## Pseudomonas aeruginosa Putative chemotaxis transducer (PA14_29800) [A0A0H2ZC84]

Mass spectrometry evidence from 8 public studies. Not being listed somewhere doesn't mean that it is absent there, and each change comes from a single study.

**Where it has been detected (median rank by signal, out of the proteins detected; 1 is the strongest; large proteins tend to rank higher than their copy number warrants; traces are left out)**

  cultured cells — no. 420 of 2600 (7 studies, 210 to 1300)

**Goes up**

  3 h vs 1 h of growth [Pseudomonas aeruginosa PA14 liquid cultures]: 1.6× (n=4)

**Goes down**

  nutrient-replete growth vs 48 h nitrogen starvation [Pseudomonas aeruginosa UCBPP-PA14 cells in MOPS minimal medium]: 1.7× (n=4)